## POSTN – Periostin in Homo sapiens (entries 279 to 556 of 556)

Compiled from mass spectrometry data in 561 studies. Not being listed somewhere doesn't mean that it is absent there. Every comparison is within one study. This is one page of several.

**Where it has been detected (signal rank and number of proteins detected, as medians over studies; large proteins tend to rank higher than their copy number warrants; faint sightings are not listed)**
* THP-1 macrophages (Homo sapiens with Vaccinia virus) — #5000 of 7200 (1 study)
* Huh7 cells — #5900 of 9800 (3 studies, 4400 to 7100)
* brain endothelial cells — #5700 of 8500 (1 study)
* D283 Med cells — #6600 of 9600 (1 study)

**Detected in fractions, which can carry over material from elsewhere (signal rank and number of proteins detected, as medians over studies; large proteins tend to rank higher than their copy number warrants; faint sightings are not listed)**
* mesenchymal stem cells, culture medium — #6 of 950 (1 study)
* glioblastoma cells, culture medium — #10 of 2400 (1 study)
* 786-O cells, extracellular vesicles — #6 of 690 (1 study)
* keratinocytes, culture medium — #14 of 1200 (1 study)
* adipose-derived stem cells, culture medium — #13 of 700 (1 study)
* aortic valve, core matrisome extract — #14 of 740 (1 study)
* LN-18 cells, culture medium — #12 of 510 (1 study)
* 3D bone model, culture medium — #28 of 2300 (1 study)
* ASC52telo cells, extracellular vesicles — #37 of 3700 (1 study)
* mesenchymal stromal cells, culture medium — #8 of 150 (1 study)
* fimbria, extracellular matrix-enriched fraction — #7 of 110 (1 study)
* bone marrow mesenchymal stromal cells, culture medium — #22 of 1100 (2 studies, 6 to 38)
* amniotic mesenchymal stem cells, culture medium — #23 of 970 (1 study)
* lung scaffold, decellularized extracellular matrix — #17 of 480 (1 study)
* adipose-derived mesenchymal stromal cells, culture medium — #24 of 880 (3 studies, 2 to 26)
* adipocytes, culture medium — #34 of 1600 (1 study)
* lung, extracellular matrix — #16 of 320 (1 study)
* brain microvascular endothelial cells, extracellular vesicles — #36 of 1500 (1 study)
* dermal fibroblasts, culture medium — #38 of 1300 (2 studies, 35 to 41)
* skin, soluble ECM extract — #29 of 700 (1 study)
* fallopian tube, extracellular matrix-enriched fraction — #13 of 120 (1 study)
* NCI-H358 cells in decellularized lung scaffold, extracellular matrix extract (Homo sapiens with Rattus norvegicus) — #67 of 3000 (1 study)
* bone marrow mesenchymal stem cells, culture medium — #37 of 760 (2 studies, 5 to 69)
* dermis, salt-extractable matrix — #34 of 640 (1 study)
* mesenchymal stromal cells, extracellular vesicles — #64 of 2200 (1 study)
* vascular smooth muscle cells, extracellular matrix — #30 of 480 (1 study)
* engineered vascular tissue, ECM-enriched extract (guanidine) — #120 of 7800 (1 study)
* cancer-associated fibroblasts, culture medium — #72 of 2300 (2 studies, 35 to 110)
* brain tumor, extracellular matrix — #28 of 340 (1 study)
* HUVEC, culture medium — #85 of 3100 (1 study)
* blood vessel organoids, secretome — #35 of 510 (1 study)
* dermis, guanidine-extractable matrix — #19 of 140 (1 study)
* lung, insoluble fraction — #62 of 1400 (1 study)
* stem cells from human exfoliated deciduous teeth, culture medium — #77 of 2100 (1 study)
* osteochondral explant culture medium, culture medium — #38 of 450 (1 study)
* lung fibroblasts, extracellular matrix — #53 of 850 (1 study)
* cardiac progenitor cells, extracellular vesicles — #57 of 960 (2 studies, 19 to 95)
* IMR-90 cells, culture medium — #36 of 270 (1 study)
* MHCC97L cells, extracellular vesicles — #84 of 1500 (1 study)
* atherosclerotic plaque, culture medium — #49 of 470 (1 study)
* stomach, ultrafiltrate below 10 kDa — #94 of 1700 (1 study)
* MHCCLM3 cells, extracellular vesicles — #92 of 1500 (1 study)
* dental pulp stem cells, culture medium — #120 of 2300 (1 study)
* palmar fascia, decellularized extracellular matrix — #51 of 430 (1 study)
* cerebral organoids, culture medium — #22 of 79 (1 study)
* carotid atherosclerotic plaque, extracellular vesicles — #78 of 980 (2 studies, 70 to 87)
* amniotic fluid, depleted of abundant proteins (Homo sapiens with Human cytomegalovirus) — #78 of 960 (1 study)
* mesenchymal progenitors, culture medium — #35 of 190 (1 study)
* breast, extracellular matrix — #61 of 540 (1 study)
* NCI-H2081 cells, culture medium — #100 of 1400 (1 study)
* cardiac fibroblasts, culture medium — #35 of 160 (1 study)
* pancreatic stellate cells, culture medium — #130 of 2100 (1 study)
* T24 cells, extracellular matrix — #84 of 880 (1 study)
* myotubes, culture medium — #160 of 2500 (1 study)
* MIHA cells, extracellular vesicles — #130 of 1800 (1 study)
* glomerulus, extracellular matrix-enriched fraction — #110 of 1100 (1 study)
* omentum, extracellular matrix — #90 of 730 (1 study)
* PANC-1 cells, extracellular vesicles — #170 of 2500 (1 study)
* placenta, extracellular matrix — #120 of 1100 (1 study)
* fibroblasts, culture medium — #90 of 620 (1 study)
* adipose-derived mesenchymal stem cells, culture medium — #61 of 270 (1 study)
* aorta, heparin cation exchange peak — #160 of 1900 (1 study)
* J82 cells, extracellular matrix — #83 of 430 (1 study)
* engineered vascular tissue, soluble extract — #360 of 8100 (1 study)
* MDA-MB-231 cells, culture medium — #170 of 1900 (2 studies, 9 to 340)
* frontal cortex, sarkosyl-insoluble fraction — #120 of 720 (1 study)
* skin, cellular extract — #170 of 1500 (1 study)
* ascites, depleted of abundant proteins — #93 of 420 (1 study)
* metastatic melanoma tissue, extracellular vesicles — #380 of 6000 (1 study)
* breast fibroblasts, extracellular vesicles — #170 of 1100 (1 study)
* UM-UC-3 cells, extracellular matrix — #130 of 650 (1 study)
* endometrial stromal cells, culture medium — #95 of 340 (2 studies, 20 to 170)
* iPSC-derived cardiac fibroblast matrix, decellularized extracellular matrix — #390 of 5700 (1 study)
* wound fluid, peptide fraction (<30 kDa filtrate) — #160 of 840 (1 study)
* aortic valve, extracellular vesicles — #160 of 900 (1 study)
* ascites, extracellular vesicles — #220 of 1600 (2 studies, 170 to 270)
* dermal fibroblasts, extracellular matrix — #210 of 1400 (1 study)
* blood serum, depleted of abundant proteins — #180 of 1100 (3 studies, 120 to 200)
* MRC-5 cells, extracellular vesicles — #170 of 860 (2 studies)
* articular cartilage explants, culture medium — #120 of 460 (1 study)
* pancreatic stellate cells, cell surface — #240 of 1800 (1 study)
* iPSC-derived astrocytes, extracellular vesicles (Homo sapiens with JC polyomavirus) — #370 of 3600 (1 study)
* amniotic epithelial cells, culture medium — #190 of 890 (1 study)
* aorta, whole extract — #220 of 1200 (1 study)
* breast adipose tissue, extracellular vesicles — #320 of 2300 (1 study)
* aorta, anion exchange late peak — #240 of 1200 (1 study)
* amniotic fluid, extracellular vesicles — #410 of 3400 (3 studies, 260 to 690)
* aorta, anion exchange early peak — #250 of 1200 (1 study)
* RPE1 cells, DNA-protein cross-links — #350 of 2200 (1 study)
* cerebral cortex, microvessels — #590 of 6100 (1 study)
* cerebral organoids, extracellular vesicles — #270 of 1300 (1 study)
* gastric mucus, mucus — #240 of 970 (1 study)
* blood plasma, depleted of abundant proteins — #250 of 1000 (6 studies, 150 to 640)
* bronchial epithelial cells, mucus — #520 of 4000 (1 study)
* iPSC-derived astrocytes, extracellular vesicles — #520 of 3600 (1 study)
* vascular smooth muscle cells, extracellular vesicles — #420 of 2300 (2 studies, 68 to 760)
* HCC4018 cells, culture medium — #340 of 1500 (1 study)
* nasal epithelial cells, mucus — #570 of 4000 (1 study)
* blood, depleted of abundant proteins — #300 of 1100 (1 study)
* MEG-01 cells, secretome — #450 of 2300 (1 study)
* lung cancer cell lines, culture medium — #600 of 4100 (1 study)
* skin, amyloid fibril extract — #490 of 1900 (1 study)
* glioblastoma cells, mitochondria-associated membranes — #1000 of 7500 (1 study)
* HUVEC, extracellular matrix deposit — #500 of 1700 (1 study)
* pancreatic cancer cell lines, culture medium — #830 of 4100 (1 study)
* NCI-H358 tumoroids, extracellular matrix extract — #670 of 2500 (1 study)
* HBEC34-KT cells, culture medium — #1100 of 5000 (1 study)
* kidney organoids, extracellular matrix — #1000 of 3500 (1 study)
* fibroblasts, organelles — #1500 of 6700 (1 study)
* fibroblasts, organelles (Homo sapiens with Murine respirovirus) — #1600 of 6700 (1 study)

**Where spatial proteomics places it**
* mitochondrion (UniProt gives Golgi and secreted) — NCI-H2009 cells
* plasma membrane — SGBS preadipocytes

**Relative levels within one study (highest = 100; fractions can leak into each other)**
* foreskin fibroblasts 100, embryoid bodies 10, induced pluripotent stem cells 9
* foreskin fibroblasts 100, embryoid bodies 32, embryonic stem cells 24
* foreskin fibroblasts 100, embryoid bodies 45, embryonic stem cells 30
* epidermis 100, dermis 35, subcutis 10, stratum corneum 2
* fibroblastic foci 100, mature scar 14, lung alveoli 4
* white adipose tissue 100, stromal vascular fraction 14, adipocytes 3
* SNU-387 cells 100, SNU-182 cells 71, Hep3B cells 35, Huh7 cells 29, down to PLC/PRF/5 cells 5
* cancer-associated fibroblasts culture medium 100, lung cancer cell lines culture medium 11, colorectal cancer cell lines culture medium 9, pancreatic cancer cell lines culture medium 9
* SNU-387 cells 100, SNU-182 cells 72, PH5CM-LTb1 cells 71, PH5CH-LTm cells 53, down to PLC/PRF/5 cells 5
* gastric tumor stroma 100, gastric tumor tissue immune cells 21, gastric tumor tissue 19
* proximal colon 100, distal colon 64, terminal ileum 16
* fractions of MDA-MB-231 cells: large extracellular vesicles 100, small extracellular vesicles 36, motile vesicles 7, blebbisomes 3

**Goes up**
* migrasomes purified from human 786-O renal carcinoma cells; ITM2B knockdown vs control: 1.7× (n=3)
* primary human alveolar type 2 epithelial cells cultured in decellularized human lung slices (newly synthesized proteins); TGF-β1 (2 ng/ml, days 7-13) vs untreated, both at day 13: 3.9× (n=4)
* culture medium of human articular cartilage explants; inflammatory cytokines (TNF-alpha, IL-6, sIL-6R) vs untreated: 4.8× (n=3, technical repeats)
* human ASC/TERT1 adipose-derived mesenchymal stem cells carrying an empty vector; osteogenic induction for 14 days vs growth medium (day 0), mock control cells: 19× (n=3)
* human ASC/TERT1 adipose-derived mesenchymal stem cells carrying a control shRNA vector; osteogenic induction for 14 days vs growth medium (day 0), control shRNA cells: 7× (n=3)
* circulating extracellular vesicles from blood plasma of preterm neonates vs circulating extracellular vesicles from blood plasma of term neonates; preterm vs term birth, on day 1 of life: 4.2× (n=5)
* serum from human adults depleted of abundant proteins; 4 months after COVID-19 vs acute phase: 2.9× (n=16)
* human bone marrow-derived mesenchymal stromal cells expanded in culture; adipogenic differentiation (14 days) vs undifferentiated: 2.3× (n=5)
* extracellular vesicles from conditioned medium of human bone marrow mesenchymal stromal cells vs extracellular vesicles prepared from unconditioned platelet lysate-supplemented culture medium; active MSC-EV preparations vs platelet lysate EV control: 24× (n=3)
* surgically resected breast tissue from patients with triple-negative breast cancer; triple-negative breast tumor vs matched adjacent non-tumor tissue: 4.5× (n=9)
* extracellular vesicles isolated from the interstitium of human colon tissue; colon tumour vs non-tumour mucosa: 1.6× (n=10)
* colorectal carcinoma tissue vs colorectal adenoma tissue; colorectal cancer vs adenoma: 4× (n=30)
* cultured human cells (FamC set); Torin vs DMSO: 1.6× (n=4)
* embryoid bodies differentiated from human H9 embryonic stem cells vs human H9 embryonic stem cells; embryoid body differentiation vs undifferentiated stem cells: 1.3× (n=3)
* embryoid bodies differentiated from human HS980 embryonic stem cells vs human HS980 embryonic stem cells; embryoid body differentiation vs undifferentiated stem cells: 1.5× (n=3)
* esophageal biopsies from people; active eosinophilic esophagitis vs controls without active disease: 55× (n=15)
* esophageal epithelial biopsies from adults; eosinophilic esophagitis vs healthy control: 17× (n=10)
* human EW-7 Ewing sarcoma cells with doxycycline-inducible EWSR1-FLI1 shRNA; doxycycline-induced EWSR1-FLI1 knockdown vs untreated: 2.3× (n=3)
* human fibroblast cells; Sendai virus (4 h) vs uninfected: 1.4× (n=2)
* human fibroblast cells; Sendai virus (6 h) vs uninfected: 1.5× (n=2)
* human fibroblast cells; Sendai virus (8 h) vs uninfected: 1.4× (n=2)
* human HEK293 cells; BI03058451 (1 µM, 24 h) vs DMSO: 1.5× (n=3)
* human HepG2 cells; PRMT6 knockout vs none, both in JMJD5 knockout cells: 2.2× (n=3)
* human HFFF-TERT telomerase-immortalised foreskin fibroblasts; MVA infection (18 h) vs mock-infected: 2.1× (n=2)
* human HFFF-TERT telomerase-immortalised foreskin fibroblasts; MVA infection with cytosine arabinoside (18 h) vs mock-infected: 1.8× (n=2)
* NP-40-insoluble fraction of human IMR90 lung fibroblasts; replicative senescent vs proliferative: 1.9× (n=4)
* NP-40-insoluble fraction of human IMR90 lung fibroblasts; replicative senescent vs proliferative, both ATP-supplemented: 1.8× (n=4)
* NP-40-soluble fraction of human IMR90 lung fibroblasts; replicative senescent vs proliferative: 1.6× (n=4)
* NP-40-soluble fraction of human IMR90 lung fibroblasts; replicative senescent vs proliferative, both ATP-supplemented: 2× (n=4)
* total lysate of human IMR90 lung fibroblasts; replicative senescent vs proliferative: 1.6× (n=4)
* proliferative early-passage human IMR90 lung fibroblasts; serum starvation (0.01% FBS, 1 day) vs complete medium: 1.8× (n=3)
* proliferative early-passage human IMR90 lung fibroblasts; hydrogen peroxide (2 h, lysed 24 h later) vs untreated: 1.7× (n=3)
* human hiPSC-derived Ngn2-induced neurons vs human hiPSCs; Ngn2-induced neurons (18 days) vs hiPSCs: 9.9× (n=2)
* infrarenal abdominal aorta tissue from human adults; aneurysm tissue without thrombus vs control aorta: 3.2× (n=5)
* decellularized extracellular matrix deposited by iPSC-derived cardiac fibroblasts; pro-fibrotic conditions (no bFGF, higher seeding density) vs control (bFGF): 13× (n=3)
* human iPSC-derived cardiomyocytes; day 60 vs day 5 of maturation, wild type: 100× (n=3)
* human iPSC-derived cardiomyocytes; day 60 vs day 5 of maturation, cTnC D65A mutant: 330× (n=3)
* human iPSC-derived endothelial cells vs human induced pluripotent stem cells; iPSC-derived endothelial cells (day 21) vs undifferentiated iPSCs: quantified only in iEC (n=3)
* human K562 chronic myeloid leukemia cells and their imatinib-resistant derivative ImR; imatinib-resistant ImR vs parental K562, both drug-free: 1.6× (n=4)
* adjacent non-tumour kidney tissue from patients with chromophobe renal cell carcinoma; chromophobe renal cell carcinoma tumour vs adjacent healthy kidney tissue: 37× (n=10)
* kidney organoids differentiated from human induced pluripotent stem cells; day 34 vs day 22 of differentiation: 3.4× (n=3)
* culture medium of human kidney PDGFRβ+ mesenchymal cells; TGF-β1 (24 h) vs untreated: 2× (n=3)
* culture medium of human kidney PDGFRβ+ mesenchymal cells; TGF-β1 (48 h) vs untreated: 3.5× (n=3)
* culture medium of human kidney PDGFRβ+ mesenchymal cells; TGF-β1 (72 h) vs untreated: 4.8× (n=3)
* culture medium of human kidney PDGFRβ+ mesenchymal cells; TGF-β1 (96 h) vs untreated: 6.9× (n=3)
* left ventricular myocardial tissue of human adults; aortic valve stenosis vs mitral valve regurgitation: 2.7× (n=17)
* liver tissue from patients with hepatocellular carcinoma; hepatocellular carcinoma tumor vs adjacent non-tumor tissue: 7.5× (n=124)
* formalin-fixed paraffin-embedded liver tissue from patients with hepatocellular carcinoma; lymphocyte-rich hepatocellular carcinoma vs adjacent normal tissue: 6.5× (n=13)
* human LNCaP cells; compound T (48 h) vs DMSO: 4.6× (n=3)
* lung tissue biopsies from adult patients; idiopathic pulmonary fibrosis vs control: 2.3× (n=11)
* surgically resected lung tissue from lung adenocarcinoma patients; lung adenocarcinoma vs matched adjacent normal lung: 1.8× (n=22)
* lung tissue of non-small cell lung cancer patients; lung tumor vs normal tumor-adjacent tissue: 2.2× (n=25)
* airway cells laser-microdissected from human lung tissue sections; fibrotic uninvolved airways vs non-fibrotic control airways: 11× (n=6)
* airway cells laser-microdissected from human lung tissue sections; fibrotic honeycomb airways vs non-fibrotic control airways: 5.2× (n=6)
* human MCF10A cells; TGF-β1 (10 days) vs untreated: 8.5× (n=2)
* primary human myotubes differentiated in culture from skeletal muscle myoblasts in serum-free medium; IGF1 supplementation vs none, day 9 of differentiation: 1.8× (n=4)
* primary human myotubes differentiated in culture from skeletal muscle myoblasts in serum-free medium; IGF1 supplementation vs none, day 10 of differentiation: 1.8× (n=4)
* primary human myotubes differentiated in culture from skeletal muscle myoblasts in serum-free medium; day 10 vs day 1 of differentiation, with IGF1: 4.5× (n=4)
* conditioned medium of immortalized Duchenne muscular dystrophy human myotubes; TGFb1 (20 ng/ml, 5 h) vs untreated, both with control siRNA: 6.3× (n=3)
* conditioned medium of immortalized Duchenne muscular dystrophy human myotubes; TGFb1 (20 ng/ml, 5 h) vs untreated, both with SETDB1 knockdown: 4.8× (n=3)
* human OV231 ovarian cancer cells; wheldone (1 µM, 24 h) vs DMSO: 2.1× (n=3)
* human high-grade serous ovarian cancer cells; BCL2 inhibitor (72 h) vs DMSO: 2.7× (n=3)
* human palmar fascia tissue explants; Dupuytren's cord vs normal palmar fascia: 29× (n=4)
* human palmar fascia tissue explants; Dupuytren's nodule vs normal palmar fascia: 32× (n=4)
* formalin-fixed paraffin-embedded pancreas tissue from people; acinar cell carcinoma vs normal: 11× (n=9)
* formalin-fixed paraffin-embedded pancreas tissue from people; pancreatoblastoma vs normal: 15× (n=9)
* formalin-fixed paraffin-embedded pancreas tissue from people; pancreatic ductal adenocarcinoma vs normal: 74× (n=9)
* prostate tissue from men after radical prostatectomy; prostate cancer (all five grades pooled) vs benign prostatic hyperplasia: 3× (n=5)
* laser-microdissected cells from formalin-fixed prostate tissue of a patient with signet ring cell carcinoma; signet ring carcinoma cells vs non-cancerous epithelial cells: 8.2× (n=3)
* human ReNcell neural stem cells differentiated into neurons; day 18 vs day 0 of neuronal induction, 3D culture: 1.8× (n=2)
* right ventricular myocardium of human hearts; HFrEF without right ventricular dysfunction vs non-failing donor hearts: 4.1× (n=10)
* right ventricular myocardium of human hearts; HFrEF with right ventricular dysfunction vs non-failing donor hearts: 19× (n=10)
* in vitro differentiated human SGBS adipocytes; 10 µM TBBPA vs DMSO (8 days): 2.5× (n=4)
* in vitro differentiated human SGBS adipocytes; 10 µM TCBPA vs DMSO (8 days): 2× (n=4)
* normal skin tissue adjacent to keloid scars from patients; keloid scar vs adjacent normal skin: 3.9× (n=6)
* human SW1222 colorectal cancer cells; hypoxia vs normoxia, both at pH 6.4: 1.6× (n=3)
* human SW1222 colorectal cancer cells; acidic pH 6.4 vs pH 7.4, both in hypoxia: 1.6× (n=3)
* formalin-fixed paraffin-embedded testis biopsies from men with azoospermia; Sertoli cell only syndrome vs obstructive azoospermia with normal spermatogenesis: 4.4× (n=9)
* PMA-differentiated human THP-1 macrophages; MVA infection (12 h) vs mock-infected (12 h): 3.3× (n=2)
* PMA-differentiated human THP-1 macrophages; MVA infection with cytosine arabinoside (12 h) vs mock-infected (12 h): 2.8× (n=2)
* PMA-differentiated human THP-1 macrophages vs human THP-1 cells; PMA-differentiated M0 macrophages vs undifferentiated THP-1 monocytes: 1.9× (n=3)
* urothelial bladder cancer tissue from patients; stage T2-T3 grade 3 vs stage Ta grade 1 tumours: 3.3× (n=6)
* urine of adult people; CKD stage 5 vs healthy controls: 10× (n=6)
* decalcified lumbar vertebral cancellous bone from human cadavers; osteoblastic vs osteolytic prostate cancer bone metastasis: 1.3× (n=14)
* human WI-38 fibroblast cells; aging vs control: 2.6×

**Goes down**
* conditioned medium of human adipocytes differentiated in culture from adipose-derived stem cells; HSL siRNA knockdown vs control GFP siRNA: 2.3× (n=8)
* adrenal gland tissue from children; adrenocortical tumour vs normal adrenal tissue: 3.2× (n=32)
* albumin-depleted amniotic fluid from pregnant women; about 26 weeks vs about 20 weeks of gestation: 1.9× (n=7)
* albumin-depleted amniotic fluid from pregnant women; about 31-33 weeks vs about 20 weeks of gestation: 2.7× (n=7)
* extracellular vesicles isolated from human amniotic fluid; term vs second trimester gestation: 4× (n=6)
* ascending colon biopsies from pediatric patients; Crohn's disease affected area vs control: 2.3× (n=32)
* ascending colon biopsies from pediatric patients; Crohn's disease affected area vs non-affected area: 2.3× (n=32)
* primary human brain astrocytes cultured from healthy cortical tissue; SARS-CoV-2 infection vs mock: 1.6× (n=3)
* primary human brain astrocytes cultured from healthy cortical tissue; HIV-1 and SARS-CoV-2 co-infection vs mock: 1.9× (n=3)
* blood plasma from adult human patients with a rare dermatological genetic disease vs blood plasma from adult human control patients; rare dermatological genetic disease patients vs control patients: 2.3× (n=5)
* high-abundance-protein-depleted serum from adult humans; COVID-19 patients vs healthy controls: 1.3× (n=7)
* serum from infants in a mother-infant cohort; 12 months of age vs 3 months of age: 2.5× (n=22)
* human pluripotent stem cell-derived cardiac organoids (DM-matured) with corrected DSP gene; INCB054329 vs vehicle in DSP-corrected organoids: 2.2× (n=4)
* human carotid artery tissue; complicated lesion vs atheromatous plaque: 22× (n=5)
* cultured human dermal microvascular endothelial cells from foreskin; 100 µM vemurafenib vs DMSO control (1 h): 1.6× (n=3)
* adipocytes differentiated in culture from stromal vascular fraction cells of human subcutaneous adipose tissue; rosiglitazone vs solvent control: 9.2× (n=7)
* human HEK cells with inducible His-tagged SPG7; doxycycline-induced wild-type SPG7 vs uninduced (DMSO): 2.4× (n=5)
* extracellular vesicles from human HEK-293T cells; TSPAN2 overexpression vs CD63 overexpression: 1.7× (n=3)
* proliferative early-passage human IMR90 lung fibroblasts; Inflachromene (5 days) vs untreated: 4.1× (n=3)
* human IMR90 lung fibroblasts; replicative senescence vs proliferative cells: 1.7× (n=4)
* human IMR90 lung fibroblasts; 8 uM Bortezomib (4 h) vs untreated, senescent cells: 1.7× (n=4)
* laser-microdissected inner epidermis (excluding stratum corneum) of human skin biopsies; lesional psoriasis skin vs healthy control skin: 3.7× (n=8)
* immortalized human KM155C25 skeletal muscle satellite cells; differentiation day 3 (72 h) vs proliferating myoblasts (day -1): 1.3× (n=3)
* immortalized human KM155C25 skeletal muscle satellite cells; differentiation day 4 (96 h) vs proliferating myoblasts (day -1): 1.4× (n=3)
* fresh-frozen tumour tissue from patients with liver or bile duct cancers; hepatocellular carcinoma vs intrahepatic cholangiocarcinoma on normal liver: 6.5× (n=6)
* serum-free culture medium of human MDA-MB-231 breast cancer cells; palbociclib (7 days) vs DMSO: 1.8× (n=3)
* human mesenchymal stem cells during induced adipogenic differentiation; day 2 vs day 0 of adipogenic induction, no inhibitor: 1.8× (n=3)
* human OVCAR3 ovarian cancer cells; wheldone (1 µM, 24 h) vs DMSO: 2.5× (n=3)
* human induced pluripotent stem cell-derived retinal pigment epithelium monolayers; 12 h after enzymatic dissociation vs undissociated monolayer: 1.8× (n=3)
* human induced pluripotent stem cell-derived retinal pigment epithelium monolayers; 48 h after enzymatic dissociation vs undissociated monolayer: 1.8× (n=3)
* skin biopsies of human volunteers and psoriasis patients; psoriatic lesional skin vs healthy skin: 13× (n=5)
* full-thickness skin biopsies from leg wounds of healthy older adults; 2 days after wounding vs 1 day after wounding: 1.5× (n=14)
* full-thickness skin biopsies from leg wounds of healthy older adults; 7 days after wounding vs 1 day after wounding: 1.8× (n=14)
* skin tape strips from adults with moderate-to-severe atopic dermatitis, abrocitinib arm; abrocitinib 4 weeks vs before treatment, lesional skin: 2.7× (n=11)
* sonicate fluid from arthroplasty components removed at revision surgery from people; periprosthetic joint infection vs non-infectious arthroplasty failure: 1.8× (n=24)
* human SUM159 breast cancer cells; MZ1-resistant vs parental: quantified only in parental (n=4)
* human T-5H-FC#1 myxoid liposarcoma model cells transduced with lentiviral shRNA, grown as adherent monolayer cultures; GPX1 shRNA knockdown vs non-targeting control shRNA: 2.4× (n=3)
* culture supernatant of human THP-1 cells; TNF plus cycloheximide (24 h) vs before treatment: 3.8× (n=4)

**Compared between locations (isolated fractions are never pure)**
* Homo sapiens; primary adipocytes vs stromal vascular fraction: 4.3× lower (n=7)
* Homo sapiens; blood outgrowth endothelial cells vs umbilical vein endothelial cells, both untreated: 46× higher (n=3)
* Homo sapiens culture medium; CAF secretome vs colorectal cancer cell secretome: 5.6× higher (n=9)
* Homo sapiens; cancer-associated fibroblasts vs cancer cell lines: 17× higher (n=3)
* Homo sapiens cardiac progenitor cells extracellular vesicles; P1 subpopulation vs unfractionated bulk sEVs: 2.6× lower (n=4)
* small extracellular vesicles from human cardiac progenitor cell cultures, SEC-separated; P1 vs P2 subpopulation: 1.8× lower (n=4)
* laser-microdissected epithelial cells from human fallopian tube lesions and high-grade serous carcinoma; FOXJ1-positive vs FOXJ1-negative epithelium: 1.8× lower (n=25)
* Homo sapiens; fibroblastic focus vs adjacent alveoli: 24× higher (n=6)
* laser-capture microdissected formalin-fixed lung tissue from humans; fibroblastic foci vs IPF alveoli: 5.2× higher (n=12)
* Homo sapiens; fibroblasts vs iPSCs: 12× higher (n=3)
* Homo sapiens; foreskin fibroblasts vs H9 embryonic stem cells: 4.1× higher (n=3)
* Homo sapiens; foreskin fibroblasts vs HS980 embryonic stem cells: 3.3× higher (n=3)
* Homo sapiens; tumor cell regions vs cancer-associated fibroblast regions: 5.2× lower (n=3)
* Homo sapiens; hepatic stellate cells vs hepatocytes: quantified only in Stellate cells (n=3)
* Homo sapiens; HepG2 cells vs PH5CH hepatocytes: 1.6× lower (n=3)
* extracellular vesicles from human MDA-MB-231 breast cancer cells; MoVes vs small EVs: 5.2× lower (n=3)
* Homo sapiens; stroma vs tumor epithelium: 15× higher (n=15)
* formalin-fixed paraffin-embedded mid-gestation human fetal brain tissue (14-16 gestational weeks); spinal cord vs cerebral cortex: 2× higher (n=6)
* Homo sapiens; subacromial bursa vs supraspinatus tendon: 8.2× lower (n=7)
* Homo sapiens; fibroblast-like synoviocytes vs mesenchymal stromal cells: 9.2× lower (n=5)
* Homo sapiens; synovial fluid vs blood plasma: 3.2× higher (n=9)
* Homo sapiens trophectoderm stem cells; extracellular vesicles vs whole cell lysate: 2.4× higher (n=6)
* Homo sapiens; visceral vs subcutaneous adipose tissue: 3.1× lower (n=32)
* Homo sapiens; whole adipose tissue vs stromal vascular fraction: 6.6× higher (n=7)

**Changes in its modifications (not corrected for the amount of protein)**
* S546 phosphorylation (Q15063): differentiated human SGBS adipocytes at day 12 vs human SGBS preadipocytes; differentiated adipocytes (solvent) vs preadipocytes: 4.2× higher (n=4)
* T772 phosphorylation (Q15063): differentiated human SGBS adipocytes at day 12; 2 µM rosiglitazone vs solvent control: 1.7× higher (n=4)
* T772 phosphorylation (Q15063): differentiated human SGBS adipocytes at day 12 vs human SGBS preadipocytes; differentiated adipocytes (solvent) vs preadipocytes: 2× higher (n=4)